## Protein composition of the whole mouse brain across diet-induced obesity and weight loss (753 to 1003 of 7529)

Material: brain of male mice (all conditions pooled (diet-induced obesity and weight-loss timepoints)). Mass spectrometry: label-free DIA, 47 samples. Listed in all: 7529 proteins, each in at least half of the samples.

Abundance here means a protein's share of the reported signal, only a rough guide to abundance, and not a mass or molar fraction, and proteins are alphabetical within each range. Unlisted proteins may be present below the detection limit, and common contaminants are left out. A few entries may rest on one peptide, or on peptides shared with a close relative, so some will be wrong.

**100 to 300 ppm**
Alanine--tRNA ligase, cytoplasmic (Aars1); Acetyl-CoA acetyltransferase, cytosolic (Acat2); Low molecular weight phosphotyrosine protein phosphatase (Acp1); Long-chain-fatty-acid--CoA ligase ACSBG1 (Acsbg1); Acylphosphatase-2 (Acyp2); Disintegrin and metalloproteinase domain-containing protein 23 (Adam23); Mitochondrial inner membrane m-AAA protease component AFG3L2 (Afg3l2); Apoptosis-inducing factor 1, mitochondrial (Aifm1); GTP:AMP phosphotransferase AK3, mitochondrial (Ak3); CD166 antigen (Alcam); Methylmalonate-semialdehyde/malonate-semialdehyde dehydrogenase [acylating], mitochondrial (Aldh6a1); Alpha-aminoadipic semialdehyde dehydrogenase (Aldh7a1); Ankyrin repeat and sterile alpha motif domain-containing protein 1B (Anks1b); Acidic leucine-rich nuclear phosphoprotein 32 family member A (Anp32a); Annexin A7 (Anxa7); AP-3 complex subunit beta-2 (Ap3b2); ADP-ribosylation factor 4 (Arf4); Rho GTPase-activating protein 1 (Arhgap1); ADP-ribosylation factor-like protein 3 (Arl3); PRA1 family protein 3 (Arl6ip5); Actin-related protein 2/3 complex subunit 5 (Arpc5); Argininosuccinate synthase (Ass1); Bifunctional purine biosynthesis protein ATIC (Atic); Atlastin-1 (Atl1); ATP synthase F(0) complex subunit j, mitochondrial (Atp5mj).
V-type proton ATPase subunit G 1 (Atp6v1g1); BAR/IMD domain-containing adapter protein 2 (Baiap2); Branched-chain-amino-acid aminotransferase, cytosolic (Bcat1); Protein bassoon (Bsn); Voltage-dependent calcium channel subunit alpha-2/delta-1 (Cacna2d1); Coiled-coil domain-containing protein 127 (Ccdc127); T-complex protein 1 subunit epsilon (Cct5); OX-2 membrane glycoprotein (Cd200); CD9 antigen (Cd9); Hsp90 co-chaperone Cdc37 (Cdc37); CDP-diacylglycerol--inositol 3-phosphatidyltransferase (Cdipt); Cyclin-dependent kinase 5 (Cdk5); Charged multivesicular body protein 4b (Chmp4b); Contactin-associated protein-like 2 (Cntnap2); COP9 signalosome complex subunit 3 (Cops3); Coronin-1C (Coro1c); Casein kinase II subunit alpha (Csnk2a1); NADH-cytochrome b5 reductase 3 (Cyb5r3); Aspartate--tRNA ligase, cytoplasmic (Dars1); DNA damage-binding protein 1 (Ddb1); Probable ATP-dependent RNA helicase DDX5 (Ddx5); Disks large homolog 1 (Dlg1); Developmentally-regulated GTP-binding protein 1 (Drg1); Cytoplasmic dynein 1 light intermediate chain 1 (Dync1li1); Dynein light chain 1, cytoplasmic (Dynll1).
Elongation factor 1-beta (Eef1b); Elongation factor 1-delta (Eef1d); EF-hand domain-containing protein D1 (Efhd1); 116 kDa U5 small nuclear ribonucleoprotein component (Eftud2); Elongin-B (Elob); Band 4.1-like protein 2 (Epb41l2); DNA repair endonuclease XPF (Ercc4); Endoplasmic reticulum resident protein 29 (Erp29); Electron transfer flavoprotein-ubiquinone oxidoreductase, mitochondrial (Etfdh); Fatty acid-binding protein, heart (Fabp3); Fatty acid-binding protein 5 (Fabp5); Protein FAM50A (Fam50a); Fatty acid synthase (Fasn); Peptidyl-prolyl cis-trans isomerase FKBP2 (Fkbp2); Flotillin-1 (Flot1); Ferritin heavy chain (Fth1); Phospholemman (Fxyd1); Gamma-aminobutyric acid type B receptor subunit 1 (Gabbr1); Glutamate decarboxylase 1 (Gad1); Ganglioside-induced differentiation-associated protein 1-like 1 (Gdap1l1); ATPase GET3 (Get3); ARF GTPase-activating protein GIT1 (Git1); Glyoxalase domain-containing protein 4 (Glod4); Glutaredoxin-3 (Glrx3); Glutaredoxin-related protein 5, mitochondrial (Glrx5).
Glycolipid transfer protein (Gltp); Guanine nucleotide-binding protein G(i) subunit alpha-1 (Gnai1); Guanine nucleotide-binding protein subunit beta-5 (Gnb5); Guanine nucleotide-binding protein G(I)/G(S)/G(O) subunit gamma-12 (Gng12); Gephyrin (Gphn); G protein-regulated inducer of neurite outgrowth 1 (Gprin1); COP9 signalosome complex subunit 1 (Gps1); Growth factor receptor-bound protein 2 (Grb2); Glutamate receptor 2 (Gria2); Glycogen synthase kinase-3 beta (Gsk3b); Glutathione S-transferase A4 (Gsta4); Glutathione S-transferase omega-1 (Gsto1); Trifunctional enzyme subunit alpha, mitochondrial (Hadha); Hyaluronan and proteoglycan link protein 1 (Hapln1); Hepatoma-derived growth factor (Hdgf); Hepatoma-derived growth factor-related protein 3 (Hdgfl3); Heme-binding protein 1 (Hebp1); Heterogeneous nuclear ribonucleoprotein A0 (Hnrnpa0); Heterogeneous nuclear ribonucleoprotein D-like (Hnrnpdl); Heterogeneous nuclear ribonucleoprotein L (Hnrnpl); Heterogeneous nuclear ribonucleoprotein M (Hnrnpm); Heterogeneous nuclear ribonucleoprotein U-like protein 2 (Hnrnpul2); Heterochromatin protein 1-binding protein 3 (Hp1bp3); Hippocalcin-like protein 1 (Hpcal1); Hippocalcin-like protein 4 (Hpcal4).
3-hydroxyacyl-CoA dehydrogenase type-2 (Hsd17b10); Intercellular adhesion molecule 5 (Icam5); IQ motif and SEC7 domain-containing protein 2 (Iqsec2); Inositol 1,4,5-trisphosphate-gated calcium channel ITPR1 (Itpr1); Potassium voltage-gated channel subfamily A member 1 (Kcna1); Voltage-gated potassium channel subunit beta-2 (Kcnab2); BTB/POZ domain-containing protein KCTD12 (Kctd12); Uncharacterized protein KIAA0513 (Kiaa0513); Kinesin-like protein KIF21A (Kif21a); Kinesin-1 heavy chain (Kif5b); Laminin subunit gamma-1 (Lamc1); Glutathione S-transferase LANCL1 (Lancl1); Protein lin-7 homolog C (Lin7c); Lamin-B1 (Lmnb1); Lon protease homolog, mitochondrial (Lonp1); Leukotriene A-4 hydrolase (Lta4h); Amine oxidase [flavin-containing] A (Maoa); Dual specificity mitogen-activated protein kinase kinase 2 (Map2k2); Microtubule-associated protein RP/EB family member 2 (Mapre2); MAP/microtubule affinity-regulating kinase 3 (Mark3); Matrin-3 (Matr3); NADP-dependent malic enzyme (Me1); Methyl-CpG-binding protein 2 (Mecp2); Macrophage migration inhibitory factor (Mif); Large ribosomal subunit protein bL12m (Mrpl12).
Mitochondrial carrier homolog 1 (Mtch1); Cytochrome c oxidase subunit 1 (Mtco1); Myosin light chain 6B (Myl6b); Unconventional myosin-XVIIIa (Myo18a); Nucleosome assembly protein 1-like 4 (Nap1l4); Neuron navigator 1 (Nav1); Neurobeachin (Nbea); Neurocalcin-delta (Ncald); Neutral cholesterol ester hydrolase 1 (Nceh1); Protein NDRG3 (Ndrg3); NADH dehydrogenase [ubiquinone] 1 alpha subcomplex subunit 11 (Ndufa11); NADH dehydrogenase [ubiquinone] 1 alpha subcomplex subunit 3 (Ndufa3); NADH dehydrogenase [ubiquinone] 1 beta subcomplex subunit 2, mitochondrial (Ndufb2); NADH dehydrogenase [ubiquinone] iron-sulfur protein 6, mitochondrial (Ndufs6); LIM zinc-binding domain-containing Nebulette (Nebl); Neuronal growth regulator 1 (Negr1); Non-POU domain-containing octamer-binding protein (Nono); Nucleophosmin (Npm1); Nuclear migration protein nudC (Nudc); Diphosphoinositol polyphosphate phosphohydrolase 1 (Nudt3); Ornithine aminotransferase, mitochondrial (Oat); Odorant-binding protein 1b (Obp1b); Dynamin-like GTPase OPA1, mitochondrial (Opa1); Oxysterol-binding protein-related protein 1 (Osbpl1a); Phosphofurin acidic cluster sorting protein 1 (Pacs1).
Bifunctional phosphoribosylaminoimidazole carboxylase/phosphoribosylaminoimidazole succinocarboxamide synthetase (Paics); Protein PALS2 (Pals2); Programmed cell death protein 6 (Pdcd6); Protein disulfide-isomerase A6 (Pdia6); 6-phosphogluconate dehydrogenase, decarboxylating (Pgd); Glycerol-3-phosphate phosphatase (Pgp); Phytanoyl-CoA hydroxylase-interacting protein-like (Phyhipl); Peptidyl-prolyl cis-trans isomerase NIMA-interacting 1 (Pin1); Phosphatidylinositol 5-phosphate 4-kinase type-2 alpha (Pip4k2a); Phosphatidylinositol 5-phosphate 4-kinase type-2 beta (Pip4k2b); Phosphatidylinositol 4-phosphate 5-kinase type-1 gamma (Pip5k1c); Phosphatidylinositol transfer protein alpha isoform (Pitpna); 1-phosphatidylinositol 4,5-bisphosphate phosphodiesterase beta-1 (Plcb1); 5'-3' exonuclease PLD3 (Pld3); Inorganic pyrophosphatase (Ppa1); Inorganic pyrophosphatase 2, mitochondrial (Ppa2); Serine/threonine-protein phosphatase PP1-beta catalytic subunit (Ppp1cb); Serine/threonine-protein phosphatase 2A 55 kDa regulatory subunit B alpha isoform (Ppp2r2a); cAMP-dependent protein kinase type I-alpha regulatory subunit (Prkar1a); cAMP-dependent protein kinase type II-beta regulatory subunit (Prkar2b); Major prion protein (Prnp); Peroxiredoxin-like 2A (Prxl2a); PH and SEC7 domain-containing protein 3 (Psd3); Proteasome subunit alpha type-2 (Psma2); Proteasome subunit alpha type-3 (Psma3).
Proteasome subunit alpha type-4 (Psma4); Proteasome subunit beta type-4 (Psmb4); Proteasome subunit beta type-5 (Psmb5); 26S proteasome regulatory subunit 7 (Psmc2); 26S proteasome non-ATPase regulatory subunit 4 (Psmd4); Proteasome assembly chaperone 2 (Psmg2); Transcriptional regulator protein Pur-beta (Purb); Parvalbumin alpha (Pvalb); Ras-related protein Rab-18 (Rab18); Ras-related protein Rab-1B (Rab1b); Ras-related protein Rab-21 (Rab21); Ras-related protein Rab-3C (Rab3c); Ras-related protein Rab-3D (Rab3d); Ras-related protein Rab-6A (Rab6a); Ras-related protein Rap-2a (Rap2a); Regulator of G-protein signaling 6 (Rgs6); Regulator of G-protein signaling 7 (Rgs7); Protein rogdi homolog (Rogdi); Large ribosomal subunit protein uL11 (Rpl12); Large ribosomal subunit protein uL22 (Rpl17); Large ribosomal subunit protein uL24 (Rpl26); Large ribosomal subunit protein eL31 (Rpl31); Large ribosomal subunit protein uL29 (Rpl35); Large ribosomal subunit protein uL4 (Rpl4); Large ribosomal subunit protein uL18 (Rpl5).
Large ribosomal subunit protein uL6 (Rpl9); Small ribosomal subunit protein eS10 (Rps10); Small ribosomal subunit protein uS10 (Rps20); Small ribosomal subunit protein eS6 (Rps6); Protein S100-A13 (S100a13); Protein S100-B (S100b); Phosphatidylinositol-3-phosphatase SAC1 (Sacm1l); Histone deacetylase complex subunit SAP25 (Sap25); Small COPII coat GTPase SAR1B (Sar1b); Secretory carrier-associated membrane protein 1 (Scamp1); Secretogranin-2 (Scg2); Sodium channel protein type 2 subunit alpha (Scn2a); Secernin-2 (Scrn2); Septin-4 (Septin4); Septin-9 (Septin9); Splicing factor, proline- and glutamine-rich (Sfpq); SH3-containing GRB2-like protein 3-interacting protein 1 (Sgip1); Probable proton-coupled zinc antiporter SLC30A3 (Slc30a3); Choline transporter-like protein 1 (Slc44a1); Sodium-dependent neutral amino acid transporter SLC6A17 (Slc6a17); Sodium- and chloride-dependent glycine transporter 1 (Slc6a9); Sodium/calcium exchanger 1 (Slc8a1); Small nuclear ribonucleoprotein Sm D3 (Snrpd3); SRC kinase signaling inhibitor 1 (Srcin1); Spermidine synthase (Srm).
Serine/arginine-rich splicing factor 7 (Srsf7); Activated RNA polymerase II transcriptional coactivator p15 (Sub1); Heterogeneous nuclear ribonucleoprotein Q (Syncrip); Synaptopodin (Synpo); TAR DNA-binding protein 43 (Tardbp); Very-long-chain enoyl-CoA reductase (Tecr); Serotransferrin (Tf); Mitochondrial import inner membrane translocase subunit Tim13 (Timm13); Tropomodulin-2 (Tmod2); Lamina-associated polypeptide 2, isoforms alpha/zeta (Tmpo); Thymosin beta-10 (Tmsb10); TOM1-like protein 2 (Tom1l2); Mitochondrial import receptor subunit TOM20 homolog (Tomm20); TP53-binding protein 1 (Tp53bp1); Tripeptidyl-peptidase 2 (Tpp2); Tumor protein p63-regulated gene 1-like protein (Tprg1l); Transcription intermediary factor 1-beta (Trim28); Protein tweety homolog 1 (Ttyh1); Thioredoxin-like protein 1 (Txnl1); Ubiquitin-conjugating enzyme E2 D3 (Ube2d3); Ubiquitin-conjugating enzyme E2 L3 (Ube2l3); NEDD8-conjugating enzyme Ubc12 (Ube2m); Ubiquitin-like protein 7 (Ubl7); UTP--glucose-1-phosphate uridylyltransferase (Ugp2); Actin-binding protein WASF1 (Wasf1).
WW domain-binding protein 2 (Wbp2).